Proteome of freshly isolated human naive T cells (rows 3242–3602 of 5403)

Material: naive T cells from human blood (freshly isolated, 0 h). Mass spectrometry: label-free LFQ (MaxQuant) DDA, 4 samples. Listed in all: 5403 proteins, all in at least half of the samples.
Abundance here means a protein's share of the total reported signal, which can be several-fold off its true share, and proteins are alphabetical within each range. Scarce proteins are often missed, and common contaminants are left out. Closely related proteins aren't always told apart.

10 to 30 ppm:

| symbol | description |
| --- | --- |
| A1BG | Alpha-1B-glycoprotein |
| AAMP | Angio-associated migratory cell protein |
| ACP6 | Lysophosphatidic acid phosphatase type 6 |
| ACSL5 | Long-chain-fatty-acid--CoA ligase 5 |
| ADI1 | Acireductone dioxygenase |
| AFM | Afamin |
| AGPAT5 | 1-acyl-sn-glycerol-3-phosphate acyltransferase epsilon |
| AGPS | Alkyldihydroxyacetonephosphate synthase, peroxisomal |
| AK5 | Adenylate kinase isoenzyme 5 |
| AKAP9 | A-kinase anchor protein 9 |
| AKNA | Microtubule organization protein AKNA |
| ALG2 | Alpha-1,3/1,6-mannosyltransferase ALG2 |
| AMDHD2 | N-acetylglucosamine-6-phosphate deacetylase |
| ANAPC7 | Anaphase-promoting complex subunit 7 |
| APOBEC3C | DNA dC->dU-editing enzyme APOBEC-3C |
| APOBEC3G | DNA dC->dU-editing enzyme APOBEC-3G |
| ARB2A | Cotranscriptional regulator ARB2A |
| ARIH2 | E3 ubiquitin-protein ligase ARIH2 |
| ATP6V1D | V-type proton ATPase subunit D |
| ATP6V1F | V-type proton ATPase subunit F |
| AUH | Methylglutaconyl-CoA hydratase, mitochondrial |
| BCL10 | B-cell lymphoma/leukemia 10 |
| BORCS7 | BLOC-1-related complex subunit 7 |
| BPGM | Bisphosphoglycerate mutase |
| BRD8 | Bromodomain-containing protein 8 |
| C11orf98 | Uncharacterized protein C11orf98 |
| C1QA | Complement C1q subcomponent subunit A |
| C1QB | Complement C1q subcomponent subunit B |
| C2orf49 | Ashwin |
| CASP2 | Caspase-2 |
| CASP3 | Caspase-3 |
| CASP4 | Caspase-4 |
| CCDC97 | Coiled-coil domain-containing protein 97 |
| CCNT1 | Cyclin-T1 |
| CD38 | ADP-ribosyl cyclase/cyclic ADP-ribose hydrolase 1 |
| CDC16 | Cell division cycle protein 16 homolog |
| CDC23 | Cell division cycle protein 23 homolog |
| CDIPT | CDP-diacylglycerol--inositol 3-phosphatidyltransferase |
| CENPB | Major centromere autoantigen B |
| CETN2 | Centrin-2 |
| CFHR1 | Complement factor H-related protein 1 |
| CHID1 | Chitinase domain-containing protein 1 |
| CHUK | Inhibitor of nuclear factor kappa-B kinase subunit alpha |
| CLP1 | Polyribonucleotide 5'-hydroxyl-kinase Clp1 |
| CNPY4 | Protein canopy homolog 4 |
| COMMD8 | COMM domain-containing protein 8 |
| COMMD9 | COMM domain-containing protein 9 |
| COPS7A | COP9 signalosome complex subunit 7a |
| COQ9 | Ubiquinone biosynthesis protein COQ9, mitochondrial |
| CRTC2 | CREB-regulated transcription coactivator 2 |
| CTSS | Cathepsin S |
| CWC22 | Pre-mRNA-splicing factor CWC22 homolog |
| CWC27 | Spliceosome-associated protein CWC27 homolog |
| CXorf38 | Uncharacterized protein CXorf38 |
| DCUN1D5 | DCN1-like protein 5 |
| DDX51 | ATP-dependent RNA helicase DDX51 |
| DERL1 | Derlin-1 |
| DERPC | Decreased expression in renal and prostate cancer protein |
| DFFB | DNA fragmentation factor subunit beta |
| DHX29 | ATP-dependent RNA helicase DHX29 |
| DIS3L2 | DIS3-like exonuclease 2 |
| DMAC2L | ATP synthase subunit s, mitochondrial |
| DNAAF10 | Dynein axonemal assembly factor 10 |
| DNAJA4 | DnaJ homolog subfamily A member 4 |
| DNAJB6 | DnaJ homolog subfamily B member 6 |
| DPM3 | Dolichol-phosphate mannosyltransferase subunit 3 |
| DTD1 | D-aminoacyl-tRNA deacylase 1 |
| DUSP12 | Dual specificity protein phosphatase 12 |
| ELOF1 | Transcription elongation factor 1 homolog |
| EMC1 | ER membrane protein complex subunit 1 |
| ERCC3 | General transcription and DNA repair factor IIH helicase/translocase subunit XPB |
| EXOC7 | Exocyst complex component 7 |
| FAM91A1 | Protein FAM91A1 |
| FBXO3 | F-box only protein 3 |
| FCHO1 | F-BAR domain only protein 1 |
| FGG | Fibrinogen gamma chain |
| FHIP2A | FHF complex subunit HOOK interacting protein 2A |
| FIBP | Acidic fibroblast growth factor intracellular-binding protein |
| FLAD1 | FAD synthase |
| FMR1 | Fragile X messenger ribonucleoprotein 1 |
| FUNDC2 | FUN14 domain-containing protein 2 |
| GGA1 | ADP-ribosylation factor-binding protein GGA1 |
| GOLGB1 | Golgin subfamily B member 1 |
| GPX7 | Glutathione peroxidase 7 |
| GSK3B | Glycogen synthase kinase-3 beta |
| GTF2E1 | General transcription factor IIE subunit 1 |
| GTF3C1 | General transcription factor 3C polypeptide 1 |
| GTF3C5 | General transcription factor 3C polypeptide 5 |
| H2BC13 | Histone H2B type 1-L |
| H3BN98 | 40S ribosomal protein S15a |
| HAT1 | Histone acetyltransferase type B catalytic subunit |
| HDAC6 | Protein deacetylase HDAC6 |
| HEATR5B | HEAT repeat-containing protein 5B |
| HECTD1 | E3 ubiquitin-protein ligase HECTD1 |
| IDI1 | Isopentenyl-diphosphate Delta-isomerase 1 |
| IFT25 | Intraflagellar transport protein 25 homolog |
| IGF2R | Cation-independent mannose-6-phosphate receptor |
| IGHA2 | Immunoglobulin heavy constant alpha 2 (A2m marker) |
| IGHMBP2 | DNA-binding protein SMUBP-2 |
| IGHV3-7/IGHV3-21/IGHV3-48/… | Immunoglobulin heavy variable 3-7 |
| IGKV2-30/IGKV2D-30 | Immunoglobulin kappa variable 2-30 |
| IGKV4-1 | Immunoglobulin kappa variable 4-1 |
| IKBKE | Inhibitor of nuclear factor kappa-B kinase subunit epsilon |
| IMP4 | U3 small nucleolar ribonucleoprotein protein IMP4 |
| INF2 | Inverted formin-2 |
| INPP5B | Type II inositol 1,4,5-trisphosphate 5-phosphatase |
| INTS2 | Integrator complex subunit 2 |
| INTS8 | Integrator complex subunit 8 |
| INTS9 | Integrator complex subunit 9 |
| IRF2 | Interferon regulatory factor 2 |
| ITIH3 | Inter-alpha-trypsin inhibitor heavy chain H3 |
| JADE2 | E3 ubiquitin-protein ligase Jade-2 |
| JMJD7 | Bifunctional peptidase and (3S)-lysyl hydroxylase JMJD7 |
| KMT2D | Histone-lysine N-methyltransferase 2D |
| LCMT1 | Leucine carboxyl methyltransferase 1 |
| LDLRAP1 | Low density lipoprotein receptor adapter protein 1 |
| LY9 | T-lymphocyte surface antigen Ly-9 |
| LYRM4 | LYR motif-containing protein 4 |
| MAK16 | Protein MAK16 homolog |
| MAPK9 | Mitogen-activated protein kinase 9 |
| MAST3 | Microtubule-associated serine/threonine-protein kinase 3 |
| MBOAT7 | Membrane-bound acylglycerophosphatidylinositol O-acyltransferase MBOAT7 |
| MCEE | Methylmalonyl-CoA epimerase, mitochondrial |
| MCM2 | DNA replication licensing factor MCM2 |
| MCM4 | DNA replication licensing factor MCM4 |
| MED15 | Mediator of RNA polymerase II transcription subunit 15 |
| MED23 | Mediator of RNA polymerase II transcription subunit 23 |
| MEMO1 | Protein MEMO1 |
| MFN2 | Mitofusin-2 |
| MIEN1 | Migration and invasion enhancer 1 |
| MIPEP | Mitochondrial intermediate peptidase |
| MLKL | Mixed lineage kinase domain-like protein |
| MMAB | Corrinoid adenosyltransferase MMAB |
| MOB2 | MOB kinase activator 2 |
| MOV10 | Helicase MOV-10 |
| MPG | DNA-3-methyladenine glycosylase |
| MROH1 | Maestro heat-like repeat-containing protein family member 1 |
| MRPL17 | Large ribosomal subunit protein bL17m |
| MRPL23 | Large ribosomal subunit protein uL23m |
| MRPL24 | Large ribosomal subunit protein uL24m |
| MRPL39 | Large ribosomal subunit protein mL39 |
| MRPL43 | Large ribosomal subunit protein mL43 |
| MRPS16 | Small ribosomal subunit protein bS16m |
| MRPS17 | Small ribosomal subunit protein uS17m |
| MRPS18B | Small ribosomal subunit protein mS40 |
| MRPS31 | Small ribosomal subunit protein mS31 |
| MRPS5 | Small ribosomal subunit protein uS5m |
| MRPS9 | Small ribosomal subunit protein uS9m |
| MT-ND5 | NADH-ubiquinone oxidoreductase chain 5 |
| MTIF2 | Translation initiation factor IF-2, mitochondrial |
| MTMR12 | Myotubularin-related protein 12 |
| NARS2 | Asparaginyl-tRNA synthetase |
| NCK2 | Cytoplasmic protein NCK2 |
| NDUFAF3 | NADH dehydrogenase [ubiquinone] 1 alpha subcomplex assembly factor 3 |
| NEMF | Ribosome quality control complex subunit NEMF |
| NFATC2IP | NFATC2-interacting protein |
| NFIC | Nuclear factor 1 C-type |
| NFYB | Nuclear transcription factor Y subunit beta |
| NGLY1 | Peptide-N(4)-(N-acetyl-beta-glucosaminyl)asparagine amidase |
| NISCH | Nischarin |
| NKTR | NK-tumor recognition protein |
| NMRAL1 | NmrA-like family domain-containing protein 1 |
| NPAT | Protein NPAT |
| NPC2 | NPC intracellular cholesterol transporter 2 |
| NRDC | Nardilysin |
| NSL1 | Kinetochore-associated protein NSL1 homolog |
| NTMT1 | N-terminal Xaa-Pro-Lys N-methyltransferase 1 |
| NUDCD3 | NudC domain-containing protein 3 |
| NUDT19 | Acyl-coenzyme A diphosphatase NUDT19 |
| NUDT4/NUDT11/NUDT10 | Diphosphoinositol polyphosphate phosphohydrolase 2 |
| NUMB | Protein numb homolog |
| OTUD4 | OTU domain-containing protein 4 |
| OXR1 | Oxidation resistance protein 1 |
| PAPSS1 | Bifunctional 3'-phosphoadenosine 5'-phosphosulfate synthase 1 |
| PDE6D | Retinal rod rhodopsin-sensitive cGMP 3',5'-cyclic phosphodiesterase subunit delta |
| PELO | Protein pelota homolog |
| PFDN4 | Prefoldin subunit 4 |
| PGGHG | Protein-glucosylgalactosylhydroxylysine glucosidase |
| PHAX | Phosphorylated adapter RNA export protein |
| PHC2 | Polyhomeotic-like protein 2 |
| PHKB | Phosphorylase b kinase regulatory subunit beta |
| PHRF1 | PHD and RING finger domain-containing protein 1 |
| PHYKPL | 5-phosphohydroxy-L-lysine phospho-lyase |
| PIGS | GPI-anchor transamidase component PIGS |
| PIK3C3 | Phosphatidylinositol 3-kinase catalytic subunit type 3 |
| PITPNC1 | Cytoplasmic phosphatidylinositol transfer protein 1 |
| PLCL1 | Inactive phospholipase C-like protein 1 |
| PLEKHA2 | Pleckstrin homology domain-containing family A member 2 |
| PNO1 | RNA-binding protein PNO1 |
| POFUT1 | GDP-fucose protein O-fucosyltransferase 1 |
| POGLUT1 | Protein O-glucosyltransferase 1 |
| POLE3 | DNA polymerase epsilon subunit 3 |
| POLR1B | DNA-directed RNA polymerase I subunit RPA2 |
| POLR1D | DNA-directed RNA polymerases I and III subunit RPAC2 |
| POLR2D | DNA-directed RNA polymerase II subunit RPB4 |
| POLR2K | DNA-directed RNA polymerases I, II, and III subunit RPABC4 |
| POLR2L | DNA-directed RNA polymerases I, II, and III subunit RPABC5 |
| POM121C | Nuclear envelope pore membrane protein POM 121C |
| PPIP5K2 | Inositol hexakisphosphate and diphosphoinositol-pentakisphosphate kinase 2 |
| PPP1R10 | Serine/threonine-protein phosphatase 1 regulatory subunit 10 |
| PPP2R5E | Serine/threonine-protein phosphatase 2A 56 kDa regulatory subunit epsilon isoform |
| PRAF2 | PRA1 family protein 2 |
| PRKAB1 | 5'-AMP-activated protein kinase subunit beta-1 |
| PRKCD | Protein kinase C delta type |
| PSME3IP1 | PSME3-interacting protein |
| PTDSS1 | Phosphatidylserine synthase 1 |
| PTGR2 | Prostaglandin reductase 2 |
| PYGO2 | Pygopus homolog 2 |
| RAB29 | Ras-related protein Rab-7L1 |
| RAB4B | Ras-related protein Rab-4B |
| RABGAP1L | Rab GTPase-activating protein 1-like |
| RAMAC | RNA guanine-N7 methyltransferase activating subunit |
| RER1 | Protein RER1 |
| RGS19 | Regulator of G-protein signaling 19 |
| RIDA | 2-iminobutanoate/2-iminopropanoate deaminase |
| RIF1 | Telomere-associated protein RIF1 |
| RMDN3 | Regulator of microtubule dynamics protein 3 |
| RNASEH2B | Ribonuclease H2 subunit B |
| RNF34 | E3 ubiquitin-protein ligase RNF34 |
| ROCK2 | Rho-associated protein kinase 2 |
| RPS19BP1 | Active regulator of SIRT1 |
| RPTOR | Regulatory-associated protein of mTOR |
| RPUSD2 | Pseudouridylate synthase RPUSD2 |
| RRAS | Ras-related protein R-Ras |
| RRP1 | Ribosomal RNA processing protein 1 homolog A |
| RRP15 | RRP15-like protein |
| RSRC2 | Arginine/serine-rich coiled-coil protein 2 |
| SCRIB | Protein scribble homolog |
| SEC63 | Translocation protein SEC63 homolog |
| SENP3 | Sentrin-specific protease 3 |
| SERPINA10 | Protein Z-dependent protease inhibitor |
| SERPINA4 | Kallistatin |
| SETMAR | Histone-lysine N-methyltransferase SETMAR |
| SIGIRR | Single Ig IL-1-related receptor |
| SLC25A40 | Mitochondrial glutathione transporter SLC25A40 |
| SLC35A4 | SLC35A4 upstream open reading frame protein |
| SMARCAD1 | SWI/SNF-related matrix-associated actin-dependent regulator of chromatin subfamily A containing DEAD/H box 1 |
| SNIP1 | Smad nuclear-interacting protein 1 |
| SNRNP27 | U4/U6.U5 small nuclear ribonucleoprotein 27 kDa protein |
| SNX17 | Sorting nexin-17 |
| SP140 | Nuclear body protein SP140 |
| SP2 | Transcription factor Sp2 |
| SPEN | Msx2-interacting protein |
| SPG7 | Mitochondrial inner membrane m-AAA protease component paraplegin |
| SPOUT1 | 28S rRNA (uridine-N(3))-methyltransferase |
| SRPK1 | SRSF protein kinase 1 |
| STRN3 | Striatin-3 |
| STX5 | Syntaxin-5 |
| SUGP1 | SURP and G-patch domain-containing protein 1 |
| SURF6 | Surfeit locus protein 6 |
| SYAP1 | Synapse-associated protein 1 |
| SYPL1 | Synaptophysin like 1 |
| TAB1 | TGF-beta-activated kinase 1 and MAP3K7-binding protein 1 |
| TAF10 | Transcription initiation factor TFIID subunit 10 |
| TAF9 | Transcription initiation factor TFIID subunit 9 |
| TARS2 | Threonine--tRNA ligase, mitochondrial |
| TARS3 | Threonine--tRNA ligase 2, cytoplasmic |
| TBC1D13 | TBC1 domain family member 13 |
| TBC1D9B | TBC1 domain family member 9B |
| TBRG4 | FAST kinase domain-containing protein 4 |
| TCEA3 | Transcription elongation factor A protein 3 |
| TCEAL3/TCEAL5/TCEAL6 | Transcription elongation factor A protein-like 3 |
| TGFBRAP1 | Transforming growth factor-beta receptor-associated protein 1 |
| TMED4 | Transmembrane emp24 domain-containing protein 4 |
| TMEM11 | Transmembrane protein 11, mitochondrial |
| TMEM33 | Transmembrane protein 33 |
| TMEM41B | Transmembrane protein 41B |
| TMEM63A | Mechanosensitive cation channel TMEM63A |
| TMLHE | Trimethyllysine dioxygenase, mitochondrial |
| TOLLIP | Toll-interacting protein |
| TPMT | Thiopurine S-methyltransferase |
| TRAC | T cell receptor alpha chain constant |
| TRAPPC6B | Trafficking protein particle complex subunit 6B |
| TREX1 | Three-prime repair exonuclease 1 |
| TRIM26 | Tripartite motif-containing protein 26 |
| TRMT1 | tRNA (guanine(26)-N(2))-dimethyltransferase |
| TRMT61A | tRNA (adenine(58)-N(1))-methyltransferase catalytic subunit TRMT61A |
| TSPAN14 | Tetraspanin-14 |
| TSR1 | Pre-rRNA-processing protein TSR1 homolog |
| TSSC4 | U5 small nuclear ribonucleoprotein TSSC4 |
| UBR7 | Putative E3 ubiquitin-protein ligase UBR7 |
| UBXN4 | UBX domain-containing protein 4 |
| USF1 | Upstream stimulatory factor 1 |
| USP16 | Ubiquitin carboxyl-terminal hydrolase 16 |
| UTP11 | Probable U3 small nucleolar RNA-associated protein 11 |
| VPS33B | Vacuolar protein sorting-associated protein 33B |
| VPS39 | Vam6/Vps39-like protein |
| VPS45 | Vacuolar protein sorting-associated protein 45 |
| WAC | WW domain-containing adapter protein with coiled-coil |
| WDFY1 | WD repeat and FYVE domain-containing protein 1 |
| WDR11 | WD repeat-containing protein 11 |
| WDR26 | WD repeat-containing protein 26 |
| WDR46 | WD repeat-containing protein 46 |
| XPA | DNA repair protein complementing XP-A cells |
| ZFAND1 | AN1-type zinc finger protein 1 |
| ZFP91 | E3 ubiquitin-protein ligase ZFP91 |
| ZMYM2 | Zinc finger MYM-type protein 2 |
| ZMYM3 | Zinc finger MYM-type protein 3 |
| ZMYND8 | Zinc finger MYND-type containing 8 |
| ZNF574 | Zinc finger protein 574 |
| ZNF592 | Zinc finger protein 592 |
| ZNF706 | Zinc finger protein 706 |

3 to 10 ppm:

| symbol | protein |
| --- | --- |
| ABCD3 | ATP-binding cassette sub-family D member 3 |
| ACTR5 | Actin-related protein 5 |
| ALG3 | Dol-P-Man:Man(5)GlcNAc(2)-PP-Dol alpha-1,3-mannosyltransferase |
| ALG5 | Dolichyl-phosphate beta-glucosyltransferase |
| APOO | MICOS complex subunit MIC26 |
| BCS1L | Mitochondrial chaperone BCS1 |
| BORCS5 | BLOC-1-related complex subunit 5 |
| CCDC134 | Coiled-coil domain-containing protein 134 |
| CCZ1/CCZ1B | Vacuolar fusion protein CCZ1 homolog |
| CD28 | T-cell-specific surface glycoprotein CD28 |
| CD53 | Leukocyte surface antigen CD53 |
| CERT1 | Ceramide transfer protein |
| CHD8 | Chromodomain-helicase-DNA-binding protein 8 |
| CMC2 | COX assembly mitochondrial protein 2 homolog |
| CNST | Consortin |
| CRIP2 | Cysteine-rich protein 2 |
| CTPS2 | CTP synthase 2 |
| CXCR4 | C-X-C chemokine receptor type 4 |
| ELMOD2 | ELMO domain-containing protein 2 |
| FAH | Fumarylacetoacetase |
| FBXO22 | F-box only protein 22 |
| GTF3C2 | General transcription factor 3C polypeptide 2 |
| IRF9 | Interferon regulatory factor 9 |
| KIF3B | Kinesin-like protein KIF3B |
| LRG1 | Leucine-rich alpha-2-glycoprotein |
| LSG1 | Large subunit GTPase 1 homolog |
| MCM3AP | Germinal-center associated nuclear protein |
| MED1 | Mediator of RNA polymerase II transcription subunit 1 |
| MED12 | Mediator of RNA polymerase II transcription subunit 12 |
| MLST8 | Target of rapamycin complex subunit LST8 |
| MPDU1 | Mannose-P-dolichol utilization defect 1 protein |
| MRPL14 | Large ribosomal subunit protein uL14m |
| MRPL28 | Large ribosomal subunit protein bL28m |
| NACC1 | Nucleus accumbens-associated protein 1 |
| NMD3 | 60S ribosomal export protein NMD3 |
| NMNAT1 | Nicotinamide/nicotinic acid mononucleotide adenylyltransferase 1 |
| OTULINL | Inactive ubiquitin thioesterase OTULINL |
| PHF10 | PHD finger protein 10 |
| PLEKHO2 | Pleckstrin homology domain-containing family O member 2 |
| POLR1G | DNA-directed RNA polymerase I subunit RPA34 |
| RABEPK | Rab9 effector protein with kelch motifs |
| RANBP9 | Ran-binding protein 9 |
| RBM15B | Putative RNA-binding protein 15B |
| SAMD1 | Sterile alpha motif domain-containing protein 1 |
| SERPINF2 | Alpha-2-antiplasmin |
| SFSWAP | Splicing factor, suppressor of white-apricot homolog |
| SMARCAL1 | SWI/SNF-related matrix-associated actin-dependent regulator of chromatin subfamily A-like protein 1 |
| SMC6 | Structural maintenance of chromosomes protein 6 |
| SMG8 | Nonsense-mediated mRNA decay factor SMG8 |
| SPIN1 | Spindlin-1 |
| SRCAP | Helicase SRCAP |
| STK38L | Serine/threonine-protein kinase 38-like |
| SUGP2 | SURP and G-patch domain-containing protein 2 |
| TAF7 | Transcription initiation factor TFIID subunit 7 |
| TBK1 | Serine/threonine-protein kinase TBK1 |
| TMEM205 | Transmembrane protein 205 |
| TRIM14 | Tripartite motif-containing protein 14 |
| TTC9 | Tetratricopeptide repeat protein 9A |
| VPS25 | Vacuolar protein-sorting-associated protein 25 |